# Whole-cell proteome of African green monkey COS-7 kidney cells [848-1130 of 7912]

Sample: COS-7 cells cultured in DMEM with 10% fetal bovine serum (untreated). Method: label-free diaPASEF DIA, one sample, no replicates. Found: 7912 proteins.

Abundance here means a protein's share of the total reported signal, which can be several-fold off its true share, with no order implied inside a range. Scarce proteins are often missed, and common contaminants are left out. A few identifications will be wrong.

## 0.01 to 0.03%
symbol	protein id	description
A0A0D9QZR7	A0A0D9QZR7	DnaJ homolog subfamily A member 2
A0A0D9RCY4	A0A0D9RCY4	Elongation factor 1 beta central acidic region eukaryote domain-containing protein
A0A0D9RD68	A0A0D9RD68	Parathymosin
A0A0D9RQM4	A0A0D9RQM4	UBC core domain-containing protein
A0A0D9S1U7	A0A0D9S1U7	Peptidyl-prolyl cis-trans isomerase D
A0A0D9S2D3	A0A0D9S2D3	Amino acid transporter
A0A0D9S2X7	A0A0D9S2X7	Acetyltransferase component of pyruvate dehydrogenase complex
A0A0D9S3J0	A0A0D9S3J0	Large ribosomal subunit protein mL45
A0A0D9S7F5	A0A0D9S7F5	60S ribosomal protein L7a
A0A0D9S815	A0A0D9S815	DnaJ homolog subfamily C member 8
A0A0D9S9G5	A0A0D9S9G5	Protein kinase domain-containing protein
A0A0D9SA75	A0A0D9SA75	Cytochrome c oxidase assembly factor 3
A0A0D9SB46	A0A0D9SB46	Coiled-coil-helix-coiled-coil-helix domain containing 2
A0A0D9SBM5	A0A0D9SBM5	Small nuclear ribonucleoprotein E
ABCB1	A0A0D9RIY5	ATP binding cassette subfamily B member 1
ABCE1	A0A0D9S172	ATP binding cassette subfamily E member 1
ABCF2	A0A0D9R2U3	ATP-binding cassette sub-family F member 2
ACIN1	A0A0D9RU84	Apoptotic chromatin condensation inducer in the nucleus
ACOT9	A0A0D9RPJ3	Acyl-CoA thioesterase 9
ACP1	A0A0D9R3C5	Low molecular weight phosphotyrosine protein phosphatase
ACTL6A	A0A0D9RKQ2	Actin-like protein 6A
AGK	A0A0D9R704	Acylglycerol kinase, mitochondrial
AHSA1	A0A0D9RH65	Activator of 90 kDa heat shock protein ATPase homolog 1
AIFM1	A0A0D9R6M6	Apoptosis-inducing factor 1, mitochondrial
AIMP2	A0A0D9RYS4	Aminoacyl tRNA synthase complex-interacting multifunctional protein 2
AKR1A1	A0A0D9S7F8	Aldo-keto reductase family 1 member A1
ALDOC	A0A0D9R4I1	Fructose-bisphosphate aldolase
ANXA3	A0A0D9QWV0	Annexin
AP1B1	A0A0D9RBL8	AP complex subunit beta
AP2A2	A0A0D9RDN9	AP-2 complex subunit alpha
AP2M1	A0A0D9RM84	AP-2 complex subunit mu
APRT	A0A0D9S2Q6	Adenine phosphoribosyltransferase
ARHGDIA	A0A0D9S4M8	Rho GDP-dissociation inhibitor 1
ARHGEF1	A0A0D9S117	Rho guanine nucleotide exchange factor 1
ARL3	A0A0D9QZC8	ADP-ribosylation factor-like protein 3
ARL6IP5	A0A0D9RGU3	PRA1 family protein
ARPC2	A0A0D9R9A4	Arp2/3 complex 34 kDa subunit
ATP5F1E	A0A0D9RSU6	ATP synthase F1 subunit epsilon
ATP5MK	A0A0D9QZ74	ATP synthase membrane subunit k
ATP6V1B2	A0A0D9RVV5	Vacuolar proton pump subunit B
BAG2	A0A0D9RLU6	BAG family molecular chaperone regulator 2
BCAP31	A0A0D9R3J7	B-cell receptor-associated protein
BCLAF1	A0A0D9RWB7	BCL2 associated transcription factor 1
BOP1	A0A0D9R8H4	Ribosome biogenesis protein BOP1
CALD1	A0A0D9RA00	Caldesmon 1
CCNB1	A0A0D9RTK5	G2/mitotic-specific cyclin-B1
CD2AP	A0A0D9RJN2	CD2-associated protein
CDCA8	A0A0D9S7R1	Borealin
CDH17	A0A0D9RJY3	Cadherin-17
CDK13	A0A0D9RRT2	Cyclin dependent kinase 13
CDV3	A0A0D9RE37	CDV3 homolog
CEND1	A0A0D9SC82	Cell cycle exit and neuronal differentiation 1
CEPT1	A0A0D9S6G7	Choline/ethanolaminephosphotransferase 1
CERS2	A0A0D9RZK9	Ceramide synthase 2
CHAF1B	A0A0D9R8A2	Chromatin assembly factor 1 subunit B
CHMP4B	A0A0D9RIG4	Charged multivesicular body protein 4B
CHTOP	A0A0D9S5N0	Chromatin target of PRMT1
CLTB	A0A0D9RAG9	Clathrin light chain
COLGALT1	A0A0D9QZT4	procollagen galactosyltransferase
COPB1	A0A0D9QXF2	Coatomer subunit beta
COPZ1	A0A0D9QZD1	Coatomer subunit zeta
CPNE1	A0A0D9RD66	Copine-1
CPSF6	A0A0D9QW47	Cleavage and polyadenylation specificity factor subunit 6
CPSF7	A0A0D9R272	Cleavage and polyadenylation specificity factor subunit 7
CRYZ	A0A0D9S6Z3	Quinone oxidoreductase
CSDE1	A0A0D9S679	Cold shock domain-containing protein E1
CSK	A0A0D9RP44	Tyrosine-protein kinase
CSNK2B	A0A0D9R898	Casein kinase II subunit beta
CTNNBL1	A0A0D9RMN2	Beta-catenin-like protein 1
CTNND1	A0A0D9R121	Catenin delta 1
CYC1	A0A0D9R8S7	Cytochrome c1, heme protein, mitochondrial
CYP51A1	A0A0D9RJE4	Lanosterol 14-alpha demethylase
DDB1	A0A0D9R246	DNA damage-binding protein 1
DDX39B	A0A0D9R829	RNA helicase
DDX42	A0A0D9QV68	ATP-dependent RNA helicase DDX42
DDX47	A0A0D9R892	Probable ATP-dependent RNA helicase DDX47
DIABLO	A0A0D9S4V2	Diablo IAP-binding mitochondrial protein
DLD	A0A0D9RFY0	Dihydrolipoyl dehydrogenase
DNAJB11	A0A0D9RNR3	DnaJ homolog subfamily B member 11
DNM2	A0A0D9R3Q2	Dynamin-2
DPYSL2	A0A0D9RU31	Dihydropyrimidinase-related protein 2
DR1	A0A0D9S6Q9	Protein Dr1
DSTN	A0A0D9RGV9	Destrin, actin depolymerizing factor
DYNC1LI1	A0A0D9RB03	Dynein light intermediate chain
DYNLRB1	A0A0D9RI28	Dynein light chain roadblock
EBNA1BP2	A0A0D9S7J8	EBNA1 binding protein 2
ECHS1	A0A0D9R2S9	Enoyl-CoA hydratase, mitochondrial
EEF1E1	A0A0D9R504	Eukaryotic translation elongation factor 1 epsilon-1
EFL1	A0A0D9RRM3	Elongation factor-like GTPase 1
EHD1	A0A0D9R4X7	EH domain containing 1
EHD2	A0A0D9S2L7	EH domain containing 2
EIF1B	A0A0D9RWH5	Eukaryotic translation initiation factor 1B
EIF2AK2	A0A0D9RI08	Interferon-induced, double-stranded RNA-activated protein kinase
EIF3E	A0A0D9RH15	Eukaryotic translation initiation factor 3 subunit E
EIF3I	A0A0D9S7X4	Eukaryotic translation initiation factor 3 subunit I
EIF3L	A0A0D9R3K0	Eukaryotic translation initiation factor 3 subunit L
EIF3M	A0A0D9QYY5	Eukaryotic translation initiation factor 3 subunit M
EIF6	A0A0D9RDI6	Eukaryotic translation initiation factor 6
EMG1	A0A0D9RCN8	18S rRNA (pseudouridine(1248)-N1)-methyltransferase
EPHA2	A0A0D9S8G9	Ephrin type-A receptor 2
ESD	A0A0D9RYT5	S-formylglutathione hydrolase
FH	A0A0D9RAY1	Fumarate hydratase, mitochondrial
FKBP4	A0A0D9RFW8	peptidylprolyl isomerase
FKBP5	A0A0D9RCA0	peptidylprolyl isomerase
FSCN1	A0A0D9RYK8	Fascin
FTH1	A0A0D9R2D3	Ferritin
FTL	A0A0D9S334	Ferritin
FYTTD1	A0A0D9R7Y3	UAP56-interacting factor
G3BP1	A0A0D9REQ6	Ras GTPase-activating protein-binding protein 1
GALNT2	A0A0D9RDX9	Polypeptide N-acetylgalactosaminyltransferase
GATAD2A	A0A0D9QYH8	GATA-type domain-containing protein
GBF1	A0A0D9QZH2	Golgi-specific brefeldin A-resistance guanine nucleotide exchange factor 1
GHITM	A0A0D9RAX8	Growth hormone inducible transmembrane protein
GLO1	A0A0D9RDZ4	Lactoylglutathione lyase
GLOD4	A0A0D9RP53	Glyoxalase domain-containing protein 4
GNAS	A0A0D9RSS3	Guanine nucleotide-binding protein G(s) subunit alpha
GNB2	A0A0D9RZB5	G protein subunit beta 2
GNS	A0A0D9QWM4	N-acetylglucosamine-6-sulfatase
GOLIM4	A0A0D9RJB0	Golgi integral membrane protein 4
GPC4	A0A0D9R633	Glypican 4
H1-10	A0A0D9SBU2	H1.10 linker histone
HADH	A0A0D9QVE6	Hydroxyacyl-coenzyme A dehydrogenase, mitochondrial
HARS1	A0A0D9RJQ8	Histidine--tRNA ligase, cytoplasmic
HK1	A0A0D9R6D3	hexokinase
HM13	A0A0D9RK15	Histocompatibility minor 13
HSPA2	A0A0D9SDX8	Heat shock-related 70 kDa protein 2
HSPBP1	A0A0D9S5Z2	Hsp70-binding protein 1
IDE	A0A0D9R2L5	Insulin-degrading enzyme
IGFBP3	A0A0D9RTA6	Insulin-like growth factor-binding protein 3
IPO4	A0A0D9RTZ7	Importin 4
IPO7	A0A0D9QWT3	Importin 7
IRGQ	A0A0D9S1B5	Immunity related GTPase Q
ISYNA1	A0A0D9QZ71	Inositol-3-phosphate synthase 1
ITGA5	A0A0D9QZC2	Integrin alpha-5
ITM2B	A0A0D9RYS5	Integral membrane protein 2
KIF11	A0A0D9R2K0	Kinesin-like protein KIF11
KIF2C	A0A0D9S7H3	Kinesin-like protein
KTN1	A0A0D9RQ20	Kinectin 1
LARP4	A0A0D9R0Y0	La ribonucleoprotein 4
LBR	A0A0D9RUK7	Delta(14)-sterol reductase LBR
LGALS3	A0A0D9RQ93	Galectin
LMAN1	A0A0D9RZZ9	Lectin, mannose binding 1
LNPK	A0A0D9RPU4	Endoplasmic reticulum junction formation protein lunapark
LSM12	A0A0D9S125	LSM12 homolog
LTA4H	A0A0D9S0T1	Leukotriene A(4) hydrolase
LYAR	A0A0D9RUQ7	Cell growth-regulating nucleolar protein
MAGED2	A0A0D9RIF2	MAGE family member D2
MALT1	A0A0D9RZY9	MALT1 paracaspase
MANF	A0A0D9RNK5	Mesencephalic astrocyte derived neurotrophic factor
MAT2A	A0A0D9RUF1	S-adenosylmethionine synthase
MAT2B	A0A0D9RCY8	Methionine adenosyltransferase 2 subunit beta
METAP2	A0A0D9S0Q0	Methionine aminopeptidase 2
MOB1B	A0A0D9QXT6	MOB kinase activator 1B
MRM3	A0A0D9RP36	Mitochondrial rRNA methyltransferase 3
MRPL11	A0A0D9R790	Large ribosomal subunit protein uL11m
MRPL34	A0A0D9QZZ9	Large ribosomal subunit protein bL34m
MRPL39	A0A0D9R9A5	Large ribosomal subunit protein mL39
MRPS34	A0A0D9RGA0	Mitochondrial ribosomal protein S34
MRPS9	A0A0D9RWY1	Small ribosomal subunit protein uS9m
MSH2	A0A0D9RM92	DNA mismatch repair protein
MSH6	A0A0D9RMA6	DNA mismatch repair protein
MTHFD1L	A0A0D9RP96	Monofunctional C1-tetrahydrofolate synthase, mitochondrial
MTREX	A0A0D9RV11	Exosome RNA helicase MTR4
MTX2	A0A0D9RPK1	Metaxin-2
MYG1	A0A0D9QZM4	MYG1 exonuclease
NAPA	A0A0D9S2L0	NSF attachment protein alpha
NASP	A0A0D9S7F7	Nuclear autoantigenic sperm protein
NDUFA9	A0A0D9RF27	NADH dehydrogenase [ubiquinone] 1 alpha subcomplex subunit 9, mitochondrial
NDUFAF2	A0A0D9RU25	NADH:ubiquinone oxidoreductase complex assembly factor 2
NDUFS3	A0A0D9R0H2	NADH dehydrogenase [ubiquinone] iron-sulfur protein 3, mitochondrial
NDUFV2	A0A0D9RYA4	NADH dehydrogenase [ubiquinone] flavoprotein 2, mitochondrial
NHERF1	A0A0D9QX56	Na(+)/H(+) exchange regulatory cofactor NHE-RF
NIBAN2	A0A0D9RMR2	Protein Niban 2
NOB1	A0A0D9QVX5	RNA-binding protein NOB1
NOLC1	A0A0D9QZI5	Nucleolar and coiled-body phosphoprotein 1
NPEPPS	A0A0D9S3J6	Aminopeptidase
NPLOC4	A0A0D9S4I8	Nuclear protein localization protein 4 homolog
NPTN	A0A0D9RNH4	Neuroplastin
NQO1	A0A0D9QVX2	NAD(P)H dehydrogenase [quinone] 1
NSUN2	A0A0D9RXN5	tRNA (cytosine(34)-C(5))-methyltransferase
NTMT1	A0A0D9RQ32	N-terminal Xaa-Pro-Lys N-methyltransferase 1
NUCB2	A0A0D9QXP0	Nucleobindin 2
NUP93	A0A0D9QY69	Nuclear pore complex protein Nup93
NUTF2	A0A0D9QVC7	Nuclear transport factor 2
NXN	A0A0D9RP05	Nucleoredoxin
PABPN1	A0A0D9RU12	Polyadenylate-binding protein 2
PARK7	A0A0D9S8R1	protein deglycase
PDCD11	A0A0D9QZ69	Protein RRP5 homolog
PDCD6	A0A0D9RXX8	Programmed cell death protein 6
PDHB	A0A0D9RIA4	Pyruvate dehydrogenase E1 component subunit beta
PDS5B	A0A0D9RZ88	PDS5 cohesin associated factor B
PFKP	A0A0D9RNE3	ATP-dependent 6-phosphofructokinase
PGAM5	A0A0D9S5R4	Serine/threonine-protein phosphatase PGAM5, mitochondrial
PGRMC1	A0A0D9S0H9	Membrane-associated progesterone receptor component 1
PLIN3	A0A0D9RDJ3	Perilipin
PLS1	A0A0D9RFW0	Plastin 1
POGLUT2	A0A0D9RY22	Protein O-glucosyltransferase 2
POLA1	A0A0D9RPD2	DNA polymerase
POLR2F	A0A0D9R3G1	DNA-directed RNA polymerases I, II, and III subunit RPABC2
PPIH	A0A0D9S7K8	Peptidyl-prolyl cis-trans isomerase
PPM1G	A0A0D9RBX0	Protein phosphatase 1G
PRKAR1A	A0A0D9QW57	cAMP-dependent protein kinase type I-alpha regulatory subunit
PSMA2	A0A0D9RS97	Proteasome subunit alpha type
PSMA3	A0A0D9RPM3	Proteasome subunit alpha type
PSMB4	A0A0D9S5T8	Proteasome subunit beta
PSMC4	A0A0D9QUV1	26S proteasome regulatory subunit 6B
PSMC5	A0A0D9QV99	26S proteasome regulatory subunit 8
PSMD1	A0A0D9R339	26S proteasome non-ATPase regulatory subunit 1
PSMD12	A0A0D9QVY1	26S proteasome non-ATPase regulatory subunit 12
PSMD6	A0A0D9RHR4	26S proteasome non-ATPase regulatory subunit 6
PTK7	A0A0D9RGS3	Inactive tyrosine-protein kinase 7
PTPA	A0A0D9RPY2	Serine/threonine-protein phosphatase 2A activator
PTPN1	A0A0D9RRG7	Tyrosine-protein phosphatase non-receptor type
PWP2	A0A0D9R6C5	Periodic tryptophan protein 2 homolog
PYGL	A0A0D9RRG2	Alpha-1,4 glucan phosphorylase
RAD21	A0A0D9REV4	RAD21 cohesin complex component
RANBP2	A0A0D9RWS6	E3 SUMO-protein ligase RanBP2
RFC4	A0A0D9RA33	Replication factor C subunit 4
RPA1	A0A0D9RMZ0	Replication protein A subunit
RPA3	A0A0D9RL03	Replication protein A 14 kDa subunit
RRM2	A0A0D9R4B4	Ribonucleoside-diphosphate reductase subunit M2
RUVBL2	A0A0D9S338	RuvB-like helicase
S100A13	A0A0D9S5N3	Protein S100-A13
SAE1	A0A0D9S2G5	SUMO-activating enzyme subunit 1
SAMM50	A0A0D9QZM1	Sorting and assembly machinery component 50 homolog
SCAF8	A0A0D9RLU5	SR-related CTD associated factor 8
SEC23A	A0A0D9RSB5	Protein transport protein SEC23
SEC24C	A0A0D9R977	SEC24 homolog C, COPII coat complex component
SEC31A	A0A0D9QWQ0	Protein transport protein Sec31A
SERPINB6	A0A0D9R4D9	Serpin B6
SERPINE1	A0A0D9RZJ3	Plasminogen activator inhibitor 1
SF3A1	A0A0D9RAT5	Splicing factor 3A subunit 1
SHMT1	A0A0D9R6R2	Serine hydroxymethyltransferase
SLC25A24	A0A0D9S6L4	Solute carrier family 25 member 24
SLIRP	A0A0D9RH50	SRA stem-loop-interacting RNA-binding protein, mitochondrial
SMARCA2	A0A0D9R8G8	SWI/SNF related, matrix associated, actin dependent regulator of chromatin, subfamily a, member 2
SMCHD1	A0A0D9RYE5	Structural maintenance of chromosomes flexible hinge domain-containing protein 1
SNX3	A0A0D9RRL9	Sorting nexin-3
SPTLC1	A0A0D9R4I0	Serine palmitoyltransferase 1
SRI	A0A0D9RJ41	Sorcin
SRSF5	A0A0D9RKT0	Serine/arginine-rich splicing factor 5
STAT3	A0A0D9S1T9	Signal transducer and activator of transcription
SUCLG1	A0A0D9RTM8	Succinate--CoA ligase
SUPV3L1	A0A0D9R632	ATP-dependent RNA helicase SUPV3L1, mitochondrial
TBCB	A0A0D9QW67	Tubulin-folding cofactor B
TCEA1	A0A0D9RQA8	Transcription elongation factor
TES	A0A0D9REW2	Testin
TFAM	A0A0D9R4L8	Transcription factor A, mitochondrial
TIAL1	A0A0D9QXH3	Nucleolysin TIAR
TIMM13	A0A0D9RGN1	Mitochondrial import inner membrane translocase subunit
TIMM44	A0A0D9R732	Mitochondrial import inner membrane translocase subunit TIM44
TJP1	A0A0D9R350	Zona occludens protein 1
TMED10	A0A0D9RI92	Transmembrane p24 trafficking protein 10
TMEM43	A0A0D9RAN4	Transmembrane protein 43
TMEM97	A0A0D9R4V0	Transmembrane protein 97
TNPO1	A0A0D9RSW2	Transportin-1
TP53BP1	A0A0D9R9T7	TP53-binding protein 1
TP53I3	A0A0D9R7R5	Tumor protein p53 inducible protein 3
TRIP12	A0A0D9R3W4	E3 ubiquitin-protein ligase
TSFM	A0A0D9QX45	Elongation factor Ts, mitochondrial
TSPAN3	A0A0D9RQF1	Tetraspanin
TSR1	A0A0D9RMV4	Pre-rRNA-processing protein TSR1 homolog
TUBAL3	A0A0D9RMN1	Tubulin alpha chain
TUBG1	A0A0D9S1P2	Tubulin gamma chain
U2SURP	A0A0D9RFZ0	U2 snRNP-associated SURP motif-containing protein
UBA6	A0A0D9QYU0	Ubiquitin-like modifier-activating enzyme 6
UBE2I	A0A0D9RH83	SUMO-conjugating enzyme UBC9
UBE2K	A0A0D9RWM0	Ubiquitin-conjugating enzyme E2 K
UBE2S	A0A0D9S604	E2 ubiquitin-conjugating enzyme
UCHL1	A0A0D9RWY0	Ubiquitin carboxyl-terminal hydrolase
UFD1	A0A0D9RGZ9	Ubiquitin recognition factor in ER-associated degradation protein 1
UGDH	A0A0D9RWK1	UDP-glucose 6-dehydrogenase
UGGT1	A0A0D9RWE1	UDP-glucose ceramide glucosyltransferase-like 1
UHRF1	A0A0D9RDG4	E3 ubiquitin-protein ligase UHRF
UQCRB	A0A0D9RJ49	Cytochrome b-c1 complex subunit 7
UQCRQ	A0A0D9RML3	Cytochrome b-c1 complex subunit 8
USP10	A0A0D9S1Y8	Ubiquitin carboxyl-terminal hydrolase
USP14	A0A0D9RYH0	Ubiquitin carboxyl-terminal hydrolase
USP39	A0A0D9RUJ5	Ubiquitin carboxyl-terminal hydrolase 39
VPS35	A0A0D9QZU2	Vacuolar protein sorting-associated protein 35
WARS1	A0A0D9RD85	Tryptophan--tRNA ligase, cytoplasmic
YARS1	A0A0D9S7W2	Tyrosine--tRNA ligase
ZNF207	A0A0D9R230	Zinc finger protein 207